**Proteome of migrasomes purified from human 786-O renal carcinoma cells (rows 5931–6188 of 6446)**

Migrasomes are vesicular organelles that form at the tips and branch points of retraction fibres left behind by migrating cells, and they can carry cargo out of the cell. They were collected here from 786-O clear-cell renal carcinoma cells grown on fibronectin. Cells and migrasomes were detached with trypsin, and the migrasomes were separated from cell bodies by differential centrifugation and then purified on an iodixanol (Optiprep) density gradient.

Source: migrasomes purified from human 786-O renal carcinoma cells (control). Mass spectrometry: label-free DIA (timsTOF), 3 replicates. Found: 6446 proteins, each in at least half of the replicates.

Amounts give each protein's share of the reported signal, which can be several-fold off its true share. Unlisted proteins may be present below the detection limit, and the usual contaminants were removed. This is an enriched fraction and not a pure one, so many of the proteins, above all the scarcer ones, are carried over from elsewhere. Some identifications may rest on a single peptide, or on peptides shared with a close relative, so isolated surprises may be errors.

| gene name | name | share (ppm) | found in | known location |
| --- | --- | --- | --- | --- |
| ARRB2 | Beta-arrestin-2 | 8.1 | 3/3 | cytoplasm and nucleus |
| CETN3 | Centrin-3 | 8.1 | 3/3 | cytoplasm and cytoskeleton |
| MON1B | Vacuolar fusion protein MON1 homolog B | 8.1 | 3/3 |  |
| SRSF4 | Serine/arginine-rich splicing factor 4 | 8.1 | 3/3 | nucleus |
| YPEL5 | Protein yippee-like 5 | 8.1 | 3/3 | nucleus and cytoplasm |
| NOB1 | RNA-binding protein NOB1 | 8.1 | 3/3 | nucleus |
| XPR1 | Solute carrier family 53 member 1 | 8.1 | 3/3 | cell membrane |
| FOXP1 | Forkhead box protein P1 | 8.1 | 3/3 | nucleus |
| SARDH | Sarcosine dehydrogenase, mitochondrial | 8.1 | 3/3 | mitochondrion |
| DNTTIP2 | Deoxynucleotidyltransferase terminal-interacting protein 2 | 8.1 | 3/3 | nucleus and nucleolus |
| BLTP3A | Bridge-like lipid transfer protein family member 3A | 8.1 | 3/3 | late endosome |
| MARCHF7 | E3 ubiquitin-protein ligase MARCHF7 | 8 | 3/3 | cytoplasm |
| GNPDA1 | Glucosamine-6-phosphate deaminase 1 | 8 | 3/3 | cytoplasm |
| FN3KRP | Ketosamine-3-kinase | 8 | 3/3 |  |
| ZCCHC17 | Zinc finger CCHC domain-containing protein 17 | 8 | 3/3 | nucleus and nucleolus |
| PCM1 | Pericentriolar material 1 protein | 8 | 3/3 | cytoplasm and cytoskeleton |
| ESR2 | Estrogen receptor beta | 8 | 3/3 | nucleus |
| STX18 | Syntaxin-18 | 8 | 3/3 | endoplasmic reticulum and Golgi |
| KNSTRN | Small kinetochore-associated protein | 8 | 3/3 | nucleus and chromosome |
| IFT122 | Intraflagellar transport protein 122 homolog | 8 | 3/3 | cell projection and cilium |
| SMARCB1 | SWI/SNF-related matrix-associated actin-dependent regulator of chromatin subfamily B member 1 | 7.9 | 3/3 | nucleus |
| ALKBH8 | tRNA (carboxymethyluridine(34)-5-O)-methyltransferase ALKBH8 | 7.9 | 3/3 | cytoplasm and nucleus |
| ZER1 | Protein zer-1 homolog | 7.9 | 3/3 |  |
| FRG1 | Protein FRG1 | 7.9 | 3/3 | nucleus and cajal body |
| BORCS7 | BLOC-1-related complex subunit 7 | 7.9 | 3/3 | lysosome |
| WDR59 | GATOR2 complex protein WDR59 | 7.9 | 3/3 | lysosome |
| SLC25A46 | Mitochondrial outer membrane protein SLC25A46 | 7.9 | 3/3 | mitochondrion |
| GPN1 | GPN-loop GTPase 1 | 7.9 | 3/3 | cytoplasm and nucleus |
| CELSR2 | Cadherin EGF LAG seven-pass G-type receptor 2 | 7.9 | 3/3 | cell membrane |
| UBQLN2 | Ubiquilin-2 | 7.9 | 3/3 | cytoplasm and nucleus |
| CAMK4 | Calcium/calmodulin-dependent protein kinase type IV | 7.9 | 3/3 | cytoplasm and nucleus |
| SGCE | Epsilon-sarcoglycan | 7.9 | 3/3 | cell membrane and sarcolemma |
| RUFY3 | Protein RUFY3 | 7.9 | 3/3 | cytoplasm and endomembrane system |
| CDC27 | Cell division cycle protein 27 homolog | 7.9 | 3/3 | nucleus and cytoplasm |
| CTR9 | RNA polymerase-associated protein CTR9 homolog | 7.9 | 3/3 | nucleus |
| HSP90AA2P | Heat shock protein HSP 90-alpha A2 | 7.8 | 3/3 | cytoplasm |
| MEGF9 | Multiple epidermal growth factor-like domains protein 9 | 7.8 | 3/3 | membrane |
| NAA16 | N-alpha-acetyltransferase 16, NatA auxiliary subunit | 7.8 | 3/3 |  |
| ADAM22 | Disintegrin and metalloproteinase domain-containing protein 22 | 7.8 | 3/3 | cell membrane and cell projection |
| C6orf47 | Uncharacterized protein C6orf47 | 7.8 | 3/3 |  |
| MMS22L | Protein MMS22-like | 7.8 | 3/3 | nucleus and chromosome |
| CSTF1 | Cleavage stimulation factor subunit 1 | 7.7 | 3/3 | nucleus |
| PLEKHA6 | Pleckstrin homology domain-containing family A member 6 | 7.7 | 3/3 |  |
| RGL2 | Ral guanine nucleotide dissociation stimulator-like 2 | 7.7 | 3/3 |  |
| GGNBP2 | Gametogenetin-binding protein 2 | 7.7 | 3/3 | cytoplasmic vesicle |
| NHEJ1 | Non-homologous end-joining factor 1 | 7.7 | 3/3 | nucleus and chromosome |
| DNAAF2 | Protein kintoun | 7.7 | 3/3 | cytoplasm and dynein axonemal particle |
| EXOSC8 | Exosome complex component RRP43 | 7.7 | 3/3 | cytoplasm and nucleus |
| CEP76 | Centrosomal protein of 76 kDa | 7.7 | 3/3 | cytoplasm and cytoskeleton |
| CHD1 | Chromodomain-helicase-DNA-binding protein 1 | 7.7 | 3/3 | nucleus and cytoplasm |
| RAD9A | Cell cycle checkpoint control protein RAD9A | 7.7 | 3/3 | nucleus |
| NLGN1 | Neuroligin-1 | 7.7 | 3/3 | cell membrane and postsynaptic density |
| DNASE1L1 | Deoxyribonuclease-1-like 1 | 7.7 | 3/3 | endoplasmic reticulum |
| ANKRD44 | Serine/threonine-protein phosphatase 6 regulatory ankyrin repeat subunit B | 7.7 | 3/3 |  |
| BACE2 | Beta-secretase 2 | 7.7 | 3/3 | cell membrane and Golgi |
| ARL16 | ADP-ribosylation factor-like protein 16 | 7.7 | 3/3 | cytoplasm |
| NEK7 | Serine/threonine-protein kinase Nek7 | 7.7 | 3/3 | nucleus and cytoplasm |
| DNAL1 | Dynein axonemal light chain 1 | 7.7 | 3/3 | cytoplasm and cytoskeleton |
| THOC1 | THO complex subunit 1 | 7.6 | 3/3 | nucleus and nucleoplasm |
| RNF214 | RING finger protein 214 | 7.6 | 3/3 |  |
| PLA2G2D | Group IID secretory phospholipase A2 | 7.6 | 3/3 | secreted |
| TSPAN15 | Tetraspanin-15 | 7.6 | 3/3 | cell membrane and late endosome membrane |
| SLITRK5 | SLIT and NTRK-like protein 5 | 7.6 | 3/3 | membrane |
| GLYCTK | Glycerate kinase | 7.6 | 3/3 | cytoplasm and mitochondrion |
| UHRF2 | E3 ubiquitin-protein ligase UHRF2 | 7.6 | 3/3 | nucleus and chromosome |
| RABEPK | Rab9 effector protein with kelch motifs | 7.6 | 3/3 | cytoplasm and endosome membrane |
| CARM1 | Histone-arginine methyltransferase CARM1 | 7.6 | 3/3 | nucleus and cytoplasm |
| SUGCT | Succinyl-CoA:glutarate CoA-transferase | 7.5 | 3/3 | mitochondrion |
| ANKRD16 | Ankyrin repeat domain-containing protein 16 | 7.5 | 3/3 | cytoplasm and nucleus |
| GTF2H1 | General transcription factor IIH subunit 1 | 7.5 | 3/3 | nucleus |
| TCEAL4 | Transcription elongation factor A protein-like 4 | 7.5 | 3/3 | nucleus |
| ARHGAP39 | Rho GTPase-activating protein 39 | 7.5 | 3/3 | nucleus |
| CDC42EP4 | Cdc42 effector protein 4 | 7.5 | 3/3 | endomembrane system and cytoplasm |
| TANC2 | Protein TANC2 | 7.5 | 3/3 | cell projection and dendritic spine |
| INSIG2 | Insulin-induced gene 2 protein | 7.5 | 3/3 | endoplasmic reticulum |
| HASPIN | Serine/threonine-protein kinase haspin | 7.5 | 3/3 | nucleus and chromosome |
| SREBF2 | Sterol regulatory element-binding protein 2 | 7.5 | 3/3 | endoplasmic reticulum and Golgi |
| CACNB3 | Voltage-dependent L-type calcium channel subunit beta-3 | 7.5 | 3/3 | cytoplasm |
| PFKFB3 | 6-phosphofructo-2-kinase/fructose-2,6-bisphosphatase 3 | 7.5 | 3/3 |  |
| KCTD21 | BTB/POZ domain-containing protein KCTD21 | 7.5 | 3/3 |  |
| RMI2 | RecQ-mediated genome instability protein 2 | 7.5 | 3/3 | nucleus |
| MTMR6 | Phosphatidylinositol-3,5-bisphosphate 3-phosphatase MTMR6 | 7.4 | 3/3 | cytoplasm and endoplasmic reticulum |
| TTC12 | Tetratricopeptide repeat protein 12 | 7.4 | 3/3 | cytoplasm |
| SYNJ1 | Synaptojanin-1 | 7.4 | 3/3 | cytoplasm and perinuclear region |
| RAB3A | Ras-related protein Rab-3A | 7.4 | 2/3 | cytoplasm and cytosol |
| RANGRF | Ran guanine nucleotide release factor | 7.4 | 3/3 | nucleus and cytoplasm |
| MT2A | Metallothionein-2 | 7.4 | 3/3 |  |
| ACTMAP | Actin maturation protease | 7.4 | 3/3 | cytoplasm |
| PTGER4 | Prostaglandin E2 receptor EP4 subtype | 7.4 | 3/3 | cell membrane |
| HPF1 | Histone PARylation factor 1 | 7.4 | 3/3 | chromosome and nucleus |
| CTDP1 | RNA polymerase II subunit A C-terminal domain phosphatase | 7.4 | 3/3 | nucleus and cytoplasm |
| RBSN | Rabenosyn-5 | 7.4 | 3/3 | cell membrane and early endosome membrane |
| FANCD2 | Fanconi anemia group D2 protein | 7.3 | 3/3 | nucleus |
| ZFYVE1 | Zinc finger FYVE domain-containing protein 1 | 7.3 | 3/3 | Golgi and endoplasmic reticulum |
| BDH2 | Dehydrogenase/reductase SDR family member 6 | 7.3 | 3/3 | cytoplasm |
| PYROXD1 | Pyridine nucleotide-disulfide oxidoreductase domain-containing protein 1 | 7.3 | 3/3 | nucleus and cytoplasm |
| MAP4K3 | Mitogen-activated protein kinase kinase kinase kinase 3 | 7.3 | 3/3 |  |
| CDC42EP3 | Cdc42 effector protein 3 | 7.3 | 3/3 | endomembrane system and cytoplasm |
| KIF26B | Kinesin-like protein KIF26B | 7.3 | 3/3 | cytoplasm and cytoskeleton |
| LFNG | Beta-1,3-N-acetylglucosaminyltransferase lunatic fringe | 7.2 | 3/3 | Golgi |
| OFD1 | Centriole and centriolar satellite protein OFD1 | 7.2 | 3/3 | cytoplasm and cytoskeleton |
| CFI | Complement factor I | 7.2 | 3/3 | secreted and extracellular space |
| RPL22L1 | Ribosomal protein eL22-like | 7.2 | 2/3 |  |
| RNF167 | E3 ubiquitin-protein ligase RNF167 | 7.2 | 3/3 | lysosome and endosome membrane |
| NAA80 | N-alpha-acetyltransferase 80 | 7.2 | 3/3 | cytoplasm and cytosol |
| HYCC2 | Hyccin 2 | 7.2 | 3/3 | cytoplasm and cytosol |
| WDR46 | WD repeat-containing protein 46 | 7.2 | 3/3 | nucleus and nucleolus |
| KAT7 | Histone acetyltransferase KAT7 | 7.2 | 3/3 | nucleus and chromosome |
| ARMCX3 | Armadillo repeat-containing X-linked protein 3 | 7.2 | 3/3 | mitochondrion and cytoplasm |
| PPP1R15B | Protein phosphatase 1 regulatory subunit 15B | 7.2 | 3/3 |  |
| DYNC2LI1 | Cytoplasmic dynein 2 light intermediate chain 1 | 7.2 | 3/3 | Golgi and cytoplasm |
| BRD3 | Bromodomain-containing protein 3 | 7.1 | 3/3 | nucleus and chromosome |
| ZMYM4 | Zinc finger MYM-type protein 4 | 7.1 | 3/3 |  |
| MFSD5 | Molybdate-anion transporter | 7.1 | 3/3 | cell membrane |
| MSI2 | RNA-binding protein Musashi homolog 2 | 7.1 | 3/3 | cytoplasm |
| CLN3 | Battenin | 7.1 | 3/3 | lysosome and late endosome |
| PCYT2 | Ethanolamine-phosphate cytidylyltransferase | 7.1 | 3/3 |  |
| RMDN3 | Regulator of microtubule dynamics protein 3 | 7.1 | 3/3 | mitochondrion and cytoplasm |
| HMG20A | High mobility group protein 20A | 7.1 | 3/3 | nucleus |
| TUBA8 | Tubulin alpha-8 chain | 7 | 3/3 | cytoplasm and cytoskeleton |
| RBM7 | RNA-binding protein 7 | 7 | 3/3 | nucleus and nucleoplasm |
| NUDCD3 | NudC domain-containing protein 3 | 7 | 3/3 |  |
| DHX8 | ATP-dependent RNA helicase DHX8 | 7 | 3/3 | nucleus |
| SKA3 | Spindle and kinetochore-associated protein 3 | 7 | 3/3 | cytoplasm and cytoskeleton |
| NUCKS1 | Nuclear ubiquitous casein and cyclin-dependent kinase substrate 1 | 7 | 3/3 | nucleus and chromosome |
| MINDY2 | Ubiquitin carboxyl-terminal hydrolase MINDY-2 | 7 | 2/3 |  |
| UBAC1 | Ubiquitin-associated domain-containing protein 1 | 7 | 3/3 | cytoplasm |
| NIP7 | 60S ribosome subunit biogenesis protein NIP7 homolog | 7 | 3/3 | nucleus and nucleolus |
| RRP8 | Ribosomal RNA-processing protein 8 | 7 | 3/3 | nucleus and nucleolus |
| PKMYT1 | Membrane-associated tyrosine- and threonine-specific cdc2-inhibitory kinase | 7 | 3/3 | endoplasmic reticulum and Golgi |
| NBL1 | Neuroblastoma suppressor of tumorigenicity 1 | 7 | 3/3 | secreted |
| RAB9B | Ras-related protein Rab-9B | 6.9 | 3/3 | cell membrane and cytoplasmic vesicle |
| SMARCC2 | SWI/SNF complex subunit SMARCC2 | 6.9 | 3/3 | nucleus |
| MAP3K4 | Mitogen-activated protein kinase kinase kinase 4 | 6.9 | 3/3 | cytoplasm and perinuclear region |
| HABP2 | Factor VII-activating protease | 6.9 | 3/3 | secreted |
| DOP1A | Protein DOP1A | 6.9 | 3/3 | Golgi |
| RBMS3 | RNA-binding motif, single-stranded-interacting protein 3 | 6.9 | 3/3 | cytoplasm |
| GTF2F1 | General transcription factor IIF subunit 1 | 6.9 | 3/3 | nucleus |
| PANK2 | Pantothenate kinase 2, mitochondrial | 6.9 | 3/3 | mitochondrion and nucleus |
| BTD | Biotinidase | 6.9 | 3/3 | secreted and extracellular space |
| CEP250 | Centrosome-associated protein CEP250 | 6.9 | 3/3 | cytoplasm and perinuclear region |
| ACTC1 | Actin, alpha cardiac muscle 1 | 6.9 | 3/3 | cytoplasm and cytoskeleton |
| CZIB | CXXC motif containing zinc binding protein | 6.8 | 3/3 |  |
| PGPEP1 | Pyroglutamyl-peptidase 1 | 6.8 | 2/3 | cytoplasm |
| PEX11A | Peroxisomal membrane protein 11A | 6.8 | 3/3 | peroxisome |
| UBL7 | Ubiquitin-like protein 7 | 6.8 | 3/3 |  |
| IPO13 | Importin-13 | 6.8 | 3/3 | cytoplasm and nucleus |
| ARAP3 | Arf-GAP with Rho-GAP domain, ANK repeat and PH domain-containing protein 3 | 6.8 | 3/3 | cytoplasm and cytoskeleton |
| ITGAE | Integrin alpha-E | 6.8 | 3/3 | membrane |
| TEX30 | Testis-expressed protein 30 | 6.8 | 3/3 |  |
| MID2 | Probable E3 ubiquitin-protein ligase MID2 | 6.8 | 3/3 | cytoplasm and cytoskeleton |
| KCNQ5 | Potassium voltage-gated channel subfamily KQT member 5 | 6.8 | 3/3 | cell membrane |
| ARL6IP4 | ADP-ribosylation factor-like protein 6-interacting protein 4 | 6.8 | 3/3 | nucleus and nucleolus |
| CCDC86 | Coiled-coil domain-containing protein 86 | 6.8 | 3/3 | nucleus and chromosome |
| CLK4 | Dual specificity protein kinase CLK4 | 6.7 | 3/3 | nucleus |
| NCAM1 | Neural cell adhesion molecule 1 | 6.7 | 3/3 | cell membrane and secreted |
| PRKAR2B | cAMP-dependent protein kinase type II-beta regulatory subunit | 6.7 | 3/3 | cytoplasm and cell membrane |
| NELFE | Negative elongation factor E | 6.7 | 3/3 | nucleus and chromosome |
| UTP23 | rRNA-processing protein UTP23 homolog | 6.7 | 3/3 | nucleus and nucleolus |
| ISG15 | Ubiquitin-like protein ISG15 | 6.7 | 3/3 | cytoplasm and secreted |
| TUFT1 | Tuftelin | 6.7 | 3/3 | secreted |
| AMZ1 | Archaemetzincin-1 | 6.7 | 3/3 |  |
| RBM10 | RNA-binding protein 10 | 6.7 | 3/3 | nucleus |
| DDX23 | Probable ATP-dependent RNA helicase DDX23 | 6.7 | 3/3 | nucleus and chromosome |
| KLHL9 | Kelch-like protein 9 | 6.7 | 3/3 |  |
| UNC5B | Netrin receptor UNC5B | 6.7 | 3/3 | cell membrane and membrane raft |
| AGT | Angiotensinogen | 6.6 | 3/3 | secreted |
| RRP9 | U3 small nucleolar RNA-interacting protein 2 | 6.6 | 3/3 | nucleus and nucleolus |
| PPP3R1 | Calcineurin subunit B type 1 | 6.6 | 3/3 | cytoplasm and cytosol |
| AP1S3 | AP-1 complex subunit sigma-3 | 6.6 | 3/3 | Golgi and cytoplasmic vesicle membrane |
| MPP7 | MAGUK p55 subfamily member 7 | 6.6 | 3/3 | membrane and lateral cell membrane |
| AMPD3 | AMP deaminase 3 | 6.6 | 3/3 |  |
| OGN | Mimecan | 6.6 | 3/3 | secreted and extracellular space |
| RHBDL2 | Rhomboid-related protein 2 | 6.6 | 3/3 | cell membrane |
| MIGA1 | Mitoguardin 1 | 6.6 | 3/3 | mitochondrion |
| TP53I3 | Quinone oxidoreductase PIG3 | 6.6 | 3/3 |  |
| HSBP1 | Heat shock factor-binding protein 1 | 6.6 | 3/3 | nucleus |
| FAHD2B | Oxaloacetate tautomerase FAHD2B, mitochondrial | 6.6 | 3/3 | mitochondrion |
| ZC3H8 | Zinc finger CCCH domain-containing protein 8 | 6.5 | 3/3 | nucleus |
| PPP1R10 | Serine/threonine-protein phosphatase 1 regulatory subunit 10 | 6.5 | 3/3 | nucleus and chromosome |
| FYCO1 | FYVE and coiled-coil domain-containing protein 1 | 6.5 | 3/3 | cytoplasmic vesicle and autophagosome |
| HMGA2 | High mobility group protein HMGI-C | 6.5 | 3/3 | nucleus |
| DDX31 | ATP-dependent DNA helicase DDX31 | 6.5 | 3/3 | nucleus and nucleolus |
| TREX1 | Three-prime repair exonuclease 1 | 6.5 | 3/3 | nucleus and cytoplasm |
| TMEM9B | Transmembrane protein 9B | 6.5 | 3/3 | lysosome and early endosome membrane |
| SYTL3 | Synaptotagmin-like protein 3 | 6.5 | 2/3 | endomembrane system |
| HAS3 | Hyaluronan synthase 3 | 6.4 | 3/3 | cell membrane and Golgi |
| PDE11A | Dual 3',5'-cyclic-AMP and -GMP phosphodiesterase 11A | 6.4 | 3/3 | cytoplasm and cytosol |
| ZFYVE9 | Zinc finger FYVE domain-containing protein 9 | 6.4 | 3/3 | cytoplasm and early endosome membrane |
| NPEPL1 | Probable aminopeptidase NPEPL1 | 6.4 | 3/3 |  |
| WDR7 | WD repeat-containing protein 7 | 6.4 | 3/3 |  |
| SELENON | Selenoprotein N | 6.4 | 3/3 | endoplasmic reticulum |
| FAM118B | Protein FAM118B | 6.3 | 3/3 | nucleus and cajal body |
| SRRM1 | Serine/arginine repetitive matrix protein 1 | 6.3 | 3/3 | nucleus |
| MARCHF3 | E3 ubiquitin-protein ligase MARCHF3 | 6.3 | 3/3 | cytoplasmic vesicle membrane and early endosome membrane |
| PTS | 6-pyruvoyl tetrahydrobiopterin synthase | 6.3 | 3/3 |  |
| PWP1 | Periodic tryptophan protein 1 homolog | 6.2 | 3/3 | nucleus and nucleolus |
| FAM50A | Protein FAM50A | 6.2 | 3/3 | nucleus |
| IFRD1 | Interferon-related developmental regulator 1 | 6.2 | 3/3 |  |
| METTL14 | N(6)-adenosine-methyltransferase non-catalytic subunit METTL14 | 6.2 | 3/3 | nucleus |
| BAZ2A | Bromodomain adjacent to zinc finger domain protein 2A | 6.2 | 3/3 | nucleus and nucleolus |
| DCTN6 | Dynactin subunit 6 | 6.2 | 2/3 | cytoplasm and cytoskeleton |
| CCNL1 | Cyclin-L1 | 6.1 | 3/3 | nucleus and nucleoplasm |
| BOD1 | Biorientation of chromosomes in cell division protein 1 | 6.1 | 3/3 | cytoplasm and cytoskeleton |
| AMDHD2 | N-acetylglucosamine-6-phosphate deacetylase | 6.1 | 3/3 |  |
| LACC1 | Purine nucleoside phosphorylase LACC1 | 6.1 | 3/3 | cytoplasm and nucleus |
| B3GLCT | Beta-1,3-glucosyltransferase | 6.1 | 3/3 | endoplasmic reticulum |
| TUBGCP5 | Gamma-tubulin complex component 5 | 6.1 | 3/3 | cytoplasm and cytoskeleton |
| FNDC3A | Fibronectin type-III domain-containing protein 3A | 6.1 | 3/3 | Golgi |
| ANAPC4 | Anaphase-promoting complex subunit 4 | 6.1 | 3/3 | nucleus |
| CD74 | HLA class II histocompatibility antigen gamma chain | 6 | 3/3 | cell membrane and endoplasmic reticulum |
| GDAP1 | Ganglioside-induced differentiation-associated protein 1 | 6 | 2/3 | mitochondrion and cytoplasm |
| GTSE1 | G2 and S phase-expressed protein 1 | 6 | 3/3 | cytoplasm and cytoskeleton |
| HPS5 | BLOC-2 complex member HPS5 | 6 | 3/3 | cytoplasm and cytosol |
| TRAF4 | TNF receptor-associated factor 4 | 6 | 3/3 | cytoplasm and nucleus |
| DENND4A | C-myc promoter-binding protein | 6 | 3/3 | nucleus |
| MPG | DNA-3-methyladenine glycosylase | 6 | 3/3 | cytoplasm and mitochondrion |
| MROH1 | Maestro heat-like repeat-containing protein family member 1 | 6 | 3/3 | lysosome |
| USP54 | Ubiquitin carboxyl-terminal hydrolase 54 | 6 | 3/3 |  |
| MAP2K6 | Dual specificity mitogen-activated protein kinase kinase 6 | 6 | 3/3 | nucleus and cytoplasm |
| GAREM1 | GRB2-associated and regulator of MAPK protein 1 | 6 | 3/3 |  |
| LHFPL2 | LHFPL tetraspan subfamily member 2 protein | 6 | 3/3 | membrane |
| GDPGP1 | GDP-D-glucose phosphorylase 1 | 6 | 2/3 | cytoplasm |
| FRMD4A | FERM domain-containing protein 4A | 6 | 3/3 | cytoplasm and cytoskeleton |
| TRRAP | Transformation/transcription domain-associated protein | 5.9 | 3/3 | nucleus |
| OSCP1 | Protein OSCP1 | 5.9 | 3/3 | basal cell membrane |
| ATP10A | Phospholipid-transporting ATPase VA | 5.9 | 3/3 | cell membrane and endoplasmic reticulum |
| PROCR | Endothelial protein C receptor | 5.9 | 3/3 | membrane |
| USP1 | Ubiquitin carboxyl-terminal hydrolase 1 | 5.9 | 3/3 | nucleus |
| ACTR5 | Actin-related protein 5 | 5.9 | 3/3 | nucleus and cytoplasm |
| IQSEC2 | IQ motif and SEC7 domain-containing protein 2 | 5.9 | 3/3 | cytoplasm |
| H1-10 | Histone H1.10 | 5.8 | 3/3 | nucleus and chromosome |
| STK17B | Serine/threonine-protein kinase 17B | 5.8 | 3/3 | nucleus and cell membrane |
| SPAG4 | Sperm-associated antigen 4 protein | 5.8 | 3/3 | membrane and cytoplasm |
| RAD18 | E3 ubiquitin-protein ligase RAD18 | 5.8 | 3/3 | nucleus and cytoplasm |
| BAG4 | BAG family molecular chaperone regulator 4 | 5.8 | 3/3 | cytoplasm |
| UBE2S | Ubiquitin-conjugating enzyme E2 S | 5.8 | 3/3 |  |
| C2CD2L | Phospholipid transfer protein C2CD2L | 5.8 | 3/3 | endoplasmic reticulum and cell membrane |
| ABL1 | Tyrosine-protein kinase ABL1 | 5.8 | 3/3 | cytoplasm and cytoskeleton |
| CHMP4C | Charged multivesicular body protein 4c | 5.7 | 3/3 | cytoplasm and cytosol |
| COPZ2 | Coatomer subunit zeta-2 | 5.7 | 3/3 | cytoplasm and endoplasmic reticulum |
| WDR35 | WD repeat-containing protein 35 | 5.7 | 2/3 | cytoplasm and cytoskeleton |
| SECISBP2L | Selenocysteine insertion sequence-binding protein 2-like | 5.7 | 3/3 |  |
| HRH1 | Histamine H1 receptor | 5.7 | 3/3 | cell membrane |
| SH3GL3 | Endophilin-A3 | 5.7 | 3/3 | cytoplasm and early endosome membrane |
| KCTD7 | BTB/POZ domain-containing protein KCTD7 | 5.7 | 3/3 | cell membrane and cytoplasm |
| ADAMTS15 | A disintegrin and metalloproteinase with thrombospondin motifs 15 | 5.7 | 3/3 | secreted and extracellular space |
| PIK3CG | Phosphatidylinositol 4,5-bisphosphate 3-kinase catalytic subunit gamma isoform | 5.7 | 3/3 | cytoplasm and cell membrane |
| ANK2 | Ankyrin-2 | 5.6 | 3/3 | cytoplasm and cytoskeleton |
| YLPM1 | YLP motif-containing protein 1 | 5.6 | 3/3 | nucleus |
| AP5S1 | AP-5 complex subunit sigma-1 | 5.6 | 3/3 | cytoplasm and cytosol |
| TAF15 | TATA-binding protein-associated factor 2N | 5.6 | 3/3 | nucleus and cytoplasm |
| AJAP1 | Adherens junction-associated protein 1 | 5.6 | 3/3 | basolateral cell membrane and apical cell membrane |
| ELOVL6 | Very long chain fatty acid elongase 6 | 5.6 | 3/3 | endoplasmic reticulum |
| RBM42 | RNA-binding protein 42 | 5.6 | 3/3 | nucleus and cytoplasm |
| GJB1 | Gap junction beta-1 protein | 5.6 | 3/3 | cell membrane and cell junction |
| SRBD1 | S1 RNA-binding domain-containing protein 1 | 5.5 | 3/3 |  |
| LIMS3/LIMS4 | LIM and senescent cell antigen-like-containing domain protein 3 | 5.5 | 3/3 | cytoplasm |